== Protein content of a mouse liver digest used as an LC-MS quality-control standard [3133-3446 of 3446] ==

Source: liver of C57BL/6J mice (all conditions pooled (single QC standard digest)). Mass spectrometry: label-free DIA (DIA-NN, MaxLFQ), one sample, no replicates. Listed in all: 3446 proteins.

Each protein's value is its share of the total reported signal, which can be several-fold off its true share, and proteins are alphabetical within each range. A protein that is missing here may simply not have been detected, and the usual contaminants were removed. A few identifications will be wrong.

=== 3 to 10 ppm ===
Aak1 (AP2-associated protein kinase 1)
Aamdc (Mth938 domain-containing protein)
Abcb6 (ATP-binding cassette sub-family B member 6)
Abhd12 (Lysophosphatidylserine lipase ABHD12)
Ablim1 (Actin-binding LIM protein 1)
Afg2a (ATPase family gene 2 protein homolog A)
Agk (Acylglycerol kinase, mitochondrial)
Agps (Alkyldihydroxyacetonephosphate synthase, peroxisomal)
Akap13 (A-kinase anchor protein 13)
Akr1c18 (Aldo-keto reductase family 1 member C18)
Alkbh3 (Alpha-ketoglutarate-dependent dioxygenase alkB homolog 3)
Ank3 (Ankyrin-3)
Ankzf1 (tRNA endonuclease ANKZF1)
Ap4m1 (AP-4 complex subunit mu-1)
Apbb1ip (Amyloid beta A4 precursor protein-binding family B member 1-interacting protein)
Aqr (RNA helicase aquarius)
Arfgap1 (ADP-ribosylation factor GTPase-activating protein 1)
Arhgap17 (Rho GTPase-activating protein 17)
Arhgap42 (Rho GTPase-activating protein 42)
Arhgap45 (Rho GTPase-activating protein 45)
Arhgap5 (Rho GTPase-activating protein 5)
Arih2 (E3 ubiquitin-protein ligase ARIH2)
Arvcf (Splicing regulator ARVCF)
Atg16l1 (Autophagy-related protein 16-1)
Atxn10 (Ataxin-10)
Bcas3 (BCAS3 microtubule associated cell migration factor)
Bcat2 (Branched-chain-amino-acid aminotransferase, mitochondrial)
Becn1 (Beclin-1)
Bin2 (Bridging integrator 2)
Bloc1s3 (Biogenesis of lysosome-related organelles complex 1 subunit 3)
Brap (BRCA1-associated protein)
Camsap3 (Calmodulin-regulated spectrin-associated protein 3)
Cars2 (Probable cysteine--tRNA ligase, mitochondrial)
Ccny (Cyclin-Y)
Cd2ap (CD2-associated protein)
Cd2bp2 (CD2 antigen cytoplasmic tail-binding protein 2)
Cdk11b (Cyclin-dependent kinase 11B)
Cdk9 (Cyclin-dependent kinase 9)
Cdkn2c (Cyclin-dependent kinase 4 inhibitor C)
Chil3 (Chitinase-like protein 3)
Chmp7 (Charged multivesicular body protein 7)
Cisd3 (CDGSH iron-sulfur domain-containing protein 3, mitochondrial)
Clec2d (C-type lectin domain family 2 member D)
Clptm1l (Lipid scramblase CLPTM1L)
Commd5 (COMM domain-containing protein 5)
Commd7 (COMM domain-containing protein 7)
Copz2 (Coatomer subunit zeta-2)
Coq8b (Atypical kinase COQ8B, mitochondrial)
Cpd (Carboxypeptidase D)
Cpsf7 (Cleavage and polyadenylation specificity factor subunit 7)
Crp (C-reactive protein)
Csnk1d (Casein kinase I isoform delta)
Csrp2 (Cysteine and glycine-rich protein 2)
Ctu2 (Cytoplasmic tRNA 2-thiolation protein 2)
Cwc22 (Pre-mRNA-splicing factor CWC22 homolog)
Dag1 (Dystroglycan 1)
Dennd10 (DENN domain-containing protein 10)
Dennd4c (DENN domain-containing protein 4C)
Dffa (DNA fragmentation factor subunit alpha)
Dip2b (Disco-interacting protein 2 homolog B)
Dlg3 (Disks large homolog 3)
Dlgap4 (Disks large-associated protein 4)
Dmap1 (DNA methyltransferase 1-associated protein 1)
Dnajc10 (DnaJ homolog subfamily C member 10)
Dnajc22 (DnaJ homolog subfamily C member 22)
Dnph1 (5-hydroxymethyl-dUMP N-hydrolase)
Dpep1 (Dipeptidase 1)
Dym (Dymeclin)
Dysf (Dysferlin)
Efr3a (Protein EFR3 homolog A)
Eif2ak2 (Interferon-induced, double-stranded RNA-activated protein kinase)
Eif4g3 (Eukaryotic translation initiation factor 4 gamma 3)
Eloa (Elongin-A)
Erbin (Erbin)
Exosc2 (Exosome complex component RRP4)
Exosc5 (Exosome complex component RRP46)
Exosc9 (Exosome complex component RRP45)
Fam83h (Protein FAM83H)
Fam91a1 (Protein FAM91A1)
Fermt3 (Fermitin family homolog 3)
Fkbp15 (FK506-binding protein 15)
Fkbp9 (Peptidyl-prolyl cis-trans isomerase FKBP9)
Gabpa (GA-binding protein alpha chain)
Galnt2 (Polypeptide N-acetylgalactosaminyltransferase 2)
Gatad2b (Transcriptional repressor p66-beta)
Gcc2 (GRIP and coiled-coil domain-containing protein 2)
Gdpgp1 (GDP-D-glucose phosphorylase 1)
Gnpat (Dihydroxyacetone phosphate acyltransferase)
Golga4 (Golgin subfamily A member 4)
Golga5 (Golgin subfamily A member 5)
Gsk3a (Glycogen synthase kinase-3 alpha)
Gtf3c5 (General transcription factor 3C polypeptide 5)
Gucy1b1 (Guanylate cyclase soluble subunit beta-1)
Hars2 (Histidine--tRNA ligase, mitochondrial)
Heatr5b (HEAT repeat-containing protein 5B)
Heatr6 (HEAT repeat-containing protein 6)
Hmox1 (Heme oxygenase 1)
Hspa14 (Heat shock 70 kDa protein 14)
Ifit1 (Antiviral innate immune response effector IFIT1)
Igf2r (Cation-independent mannose-6-phosphate receptor)
Ikbkb (Inhibitor of nuclear factor kappa-B kinase subunit beta)
Inpp5f (Phosphatidylinositide phosphatase SAC2)
Ints3 (Integrator complex subunit 3)
Ints4 (Integrator complex subunit 4)
Itga6 (Integrin alpha-6)
Jmjd6 (Bifunctional arginine demethylase and lysyl-hydroxylase JMJD6)
Kdm1a (Lysine-specific histone demethylase 1A)
Kdsr (3-ketodihydrosphingosine reductase)
Ktn1 (Kinectin)
Lage3 (EKC/KEOPS complex subunit Lage3)
Lias (Lipoyl synthase, mitochondrial)
Lifr (Leukemia inhibitory factor receptor)
Lipt1 (Lipoyl amidotransferase LIPT1, mitochondrial)
Lnpk (Endoplasmic reticulum junction formation protein lunapark)
Lpin1 (Phosphatidate phosphatase LPIN1)
Mad1l1 (Mitotic spindle assembly checkpoint protein MAD1)
Map1s (Microtubule-associated protein 1S)
Map2k3 (Dual specificity mitogen-activated protein kinase kinase 3)
Mapre2 (Microtubule-associated protein RP/EB family member 2)
Mcu (Calcium uniporter protein, mitochondrial)
Meak7 (MTOR-associated protein MEAK7)
Mettl13 (eEF1A lysine and N-terminal methyltransferase)
Mfap4 (Microfibril-associated glycoprotein 4)
Mios (GATOR2 complex protein MIOS)
Mlx (Max-like protein X)
Mtch1 (Mitochondrial carrier homolog 1)
Mtif3 (Translation initiation factor IF-3, mitochondrial)
Mtmr10 (Myotubularin-related protein 10)
Mtus1 (Microtubule-associated tumor suppressor 1 homolog)
Naa16 (N-alpha-acetyltransferase 16, NatA auxiliary subunit)
Naa35 (N-alpha-acetyltransferase 35, NatC auxiliary subunit)
Nckipsd (NCK-interacting protein with SH3 domain)
Ncoa5 (Nuclear receptor coactivator 5)
Ndufaf7 (Protein arginine methyltransferase NDUFAF7, mitochondrial)
Nelfb (Negative elongation factor B)
Ngef (Ephexin-1)
Nid1 (Nidogen-1)
Nt5c3a (Cytosolic 5'-nucleotidase 3A)
Nt5dc1 (5'-nucleotidase domain-containing protein 1)
Nub1 (NEDD8 ultimate buster 1)
Nudcd3 (NudC domain-containing protein 3)
Nup133 (Nuclear pore complex protein Nup133)
Nup160 (Nuclear pore complex protein Nup160)
Nup214 (Nuclear pore complex protein Nup214)
Oga (Protein O-GlcNAcase)
Oxr1 (Oxidation resistance protein 1)
Paf1 (RNA polymerase II-associated factor 1 homolog)
Pak4 (Serine/threonine-protein kinase PAK 4)
Pank4 (4'-phosphopantetheine phosphatase)
Pars2 (Probable proline--tRNA ligase, mitochondrial)
Pde2a (cGMP-dependent 3',5'-cyclic phosphodiesterase)
Pds5a (Sister chromatid cohesion protein PDS5 homolog A)
Pes1 (Pescadillo homolog)
Pex11b (Peroxisomal membrane protein 11B)
Pex26 (Peroxisome assembly protein 26)
Pfdn5 (Prefoldin subunit 5)
Pgap1 (GPI inositol-deacylase)
Pik3ap1 (Phosphoinositide 3-kinase adapter protein 1)
Pkn1 (Serine/threonine-protein kinase N1)
Plekha7 (Pleckstrin homology domain-containing family A member 7)
Plekho2 (Pleckstrin homology domain-containing family O member 2)
Plvap (Plasmalemma vesicle-associated protein)
Ppfibp1 (Liprin-beta-1)
Ppip5k2 (Inositol hexakisphosphate and diphosphoinositol-pentakisphosphate kinase 2)
Ppp1r10 (Serine/threonine-protein phosphatase 1 regulatory subunit 10)
Ppp1r2 (Protein phosphatase inhibitor 2)
Ppp1r21 (Protein phosphatase 1 regulatory subunit 21)
Ppp2r1b (Serine/threonine-protein phosphatase 2A 65 kDa regulatory subunit A beta isoform)
Ppp2r5c (Serine/threonine-protein phosphatase 2A 56 kDa regulatory subunit gamma isoform)
Proc (Vitamin K-dependent protein C)
Prp4k (Serine/threonine-protein kinase PRP4 homolog)
Prune1 (Exopolyphosphatase PRUNE1)
Ptpn23 (Tyrosine-protein phosphatase non-receptor type 23)
Ptpn9 (Tyrosine-protein phosphatase non-receptor type 9)
Ptprk (Receptor-type tyrosine-protein phosphatase kappa)
Pusl1 (tRNA pseudouridine synthase-like 1)
Q9D7E4 (UPF0449 protein C19orf25 homolog)
Rab35 (Ras-related protein Rab-35)
Rabgap1 (Rab GTPase-activating protein 1)
Rbm15 (RNA-binding protein 15)
Rbm17 (Splicing factor 45)
Rbm26 (RNA-binding protein 26)
Rcsd1 (CapZ-interacting protein)
Rhod (Rho-related GTP-binding protein RhoD)
Rhog (Rho-related GTP-binding protein RhoG)
Rin3 (Ras and Rab interactor 3)
Ripk1 (Receptor-interacting serine/threonine-protein kinase 1)
Rmnd1 (Required for meiotic nuclear division protein 1 homolog)
Rnf14 (E3 ubiquitin-protein ligase RNF14)
Rock1 (Rho-associated protein kinase 1)
Rpap3 (RNA polymerase II-associated protein 3)
Rps6ka1 (Ribosomal protein S6 kinase alpha-1)
Rrp9 (U3 small nucleolar RNA-interacting protein 2)
Rrs1 (Ribosome biogenesis regulatory protein homolog)
Rusf1 (RUS family member 1)
Scyl3 (Protein-associating with the carboxyl-terminal domain of ezrin)
Sdsl (Serine dehydratase-like)
Selenos (Selenoprotein S)
Septin4 (Septin-4)
Sgk2 (Serine/threonine-protein kinase Sgk2)
Sh3glb2 (Endophilin-B2)
Skap2 (Src kinase-associated phosphoprotein 2)
Slc17a2 (Sodium-dependent phosphate transport protein 3)
Slc1a2 (Excitatory amino acid transporter 2)
Slc35d1 (Nucleotide sugar transporter SLC35D1)
Slc7a2 (Cationic amino acid transporter 2)
Smap (Small acidic protein)
Snx18 (Sorting nexin-18)
Sqstm1 (Sequestosome-1)
Ssu72 (RNA polymerase II subunit A C-terminal domain phosphatase SSU72)
St3gal1 (CMP-N-acetylneuraminate-beta-galactosamide-alpha-2,3-sialyltransferase 1)
St6gal1 (Beta-galactoside alpha-2,6-sialyltransferase 1)
Stam2 (Signal transducing adapter molecule 2)
Stat6 (Signal transducer and transcription activator 6)
Stk24 (Serine/threonine-protein kinase 24)
Stk38 (Serine/threonine-protein kinase 38)
Sumf1 (Formylglycine-generating enzyme)
Sympk (Symplekin)
Tars3 (Threonine--tRNA ligase 2, cytoplasmic)
Tat (Tyrosine aminotransferase)
Tbc1d5 (TBC1 domain family member 5)
Tbcd (Tubulin-specific chaperone D)
Tbl1xr1 (F-box-like/WD repeat-containing protein TBL1XR1)
TCAIM (T-cell activation inhibitor, mitochondrial)
Tcf25 (Ribosome quality control complex subunit TCF25)
Tcof1 (Treacle protein)
Tdrp (Testis development-related protein)
Tfip11 (Tuftelin-interacting protein 11)
Thoc2 (THO complex subunit 2)
Tiprl (TIP41-like protein)
Tmem106b (Transmembrane protein 106B)
Tmem176b (Transmembrane protein 176B)
Tmx4 (Thioredoxin-related transmembrane protein 4)
Tnpo3 (Transportin-3)
Toe1 (Target of EGR1 protein 1)
Trmt5 (tRNA (guanine(37)-N(1))-methyltransferase)
Trmu (Mitochondrial tRNA-specific 2-thiouridylase 1)
Ttc39b (Tetratricopeptide repeat protein 39B)
Tut7 (Terminal uridylyltransferase 7)
Tymp (Thymidine phosphorylase)
Tysnd1 (Peroxisomal leader peptide-processing protease)
Ubac1 (Ubiquitin-associated domain-containing protein 1)
Ube2h (Ubiquitin-conjugating enzyme E2 H)
Ube3c (Ubiquitin-protein ligase E3C)
Ublcp1 (Ubiquitin-like domain-containing CTD phosphatase 1)
Ubr2 (E3 ubiquitin-protein ligase UBR2)
Ulk3 (Serine/threonine-protein kinase ULK3)
Usp16 (Ubiquitin carboxyl-terminal hydrolase 16)
Vasp (Vasodilator-stimulated phosphoprotein)
Vav2 (Guanine nucleotide exchange factor VAV2)
Vcpip1 (Deubiquitinating protein VCPIP1)
Vma22 (Vacuolar ATPase assembly protein VMA22)
Vps11 (Vacuolar protein sorting-associated protein 11 homolog)
Vps35l (VPS35 endosomal protein-sorting factor-like)
Vps4a (Vacuolar protein sorting-associated protein 4A)
Washc2 (WASH complex subunit 2)
Washc5 (WASH complex subunit 5)
Wdr26 (WD repeat-containing protein 26)
Wdr5 (WD repeat-containing protein 5)
Wdr81 (WD repeat-containing protein 81)
Wrnip1 (ATPase WRNIP1)
Xpot (Exportin-T)
Yif1a (Protein YIF1A)
Ythdf1 (YTH domain-containing family protein 1)
Ythdf2 (YTH domain-containing family protein 2)
Zc3h18 (Zinc finger CCCH domain-containing protein 18)
Zfr (Zinc finger RNA-binding protein)
Znf326 (DBIRD complex subunit ZNF326)

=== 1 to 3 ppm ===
Arhgef7 (Rho guanine nucleotide exchange factor 7)
Chmp1b1 (Charged multivesicular body protein 1B1)
Cog2 (Conserved oligomeric Golgi complex subunit 2)
Cpn1 (Carboxypeptidase N catalytic chain)
Dicer1 (Endoribonuclease Dicer)
Dop1b (Protein DOP1B)
Eml3 (Echinoderm microtubule-associated protein-like 3)
Exoc8 (Exocyst complex component 8)
Fam107b (Protein FAM107B)
Gbp2 (Guanylate-binding protein 2)
Gpcpd1 (Glycerophosphocholine phosphodiesterase GPCPD1)
Igkc (Immunoglobulin kappa constant)
Il16 (Pro-interleukin-16)
Inpp5b (Type II inositol 1,4,5-trisphosphate 5-phosphatase)
Ip6k1 (Inositol hexakisphosphate kinase 1)
Iqsec1 (IQ motif and SEC7 domain-containing protein 1)
Itgav (Integrin alpha-V)
Lrat (Lecithin retinol acyltransferase)
Ltn1 (E3 ubiquitin-protein ligase listerin)
Mmtag2 (Multiple myeloma tumor-associated protein 2 homolog)
Mon1a (Vacuolar fusion protein MON1 homolog A)
Msh2 (DNA mismatch repair protein Msh2)
Mta3 (Metastasis-associated protein MTA3)
Ndst1 (Bifunctional heparan sulfate N-deacetylase/N-sulfotransferase 1)
Optn (Optineurin)
Pacs1 (Phosphofurin acidic cluster sorting protein 1)
Pi4ka (Phosphatidylinositol 4-kinase alpha)
Pik3cb (Phosphatidylinositol 4,5-bisphosphate 3-kinase catalytic subunit beta isoform)
Pnpla7 (Patatin-like phospholipase domain-containing protein 7)
Ppp1r8 (Nuclear inhibitor of protein phosphatase 1)
Q91Z58 (Uncharacterized protein C6orf132 homolog)
Raver1 (Ribonucleoprotein PTB-binding 1)
Rbbp6 (E3 ubiquitin-protein ligase RBBP6)
Slc12a7 (Solute carrier family 12 member 7)
Slco2b1 (Solute carrier organic anion transporter family member 2B1)
Snx14 (Sorting nexin-14)
Strn4 (Striatin-4)
Tbcb (Tubulin-folding cofactor B)
Tmem62 (Transmembrane protein 62)
Tnpo2 (Transportin-2)
Tor2a (Torsin-2A)
Triobp (TRIO and F-actin-binding protein)
Ttc32 (Tetratricopeptide repeat protein 32)
Ube2o ((E3-independent) E2 ubiquitin-conjugating enzyme UBE2O)
Xrn1 (5'-3' exoribonuclease 1)
Ylpm1 (YLP motif-containing protein 1)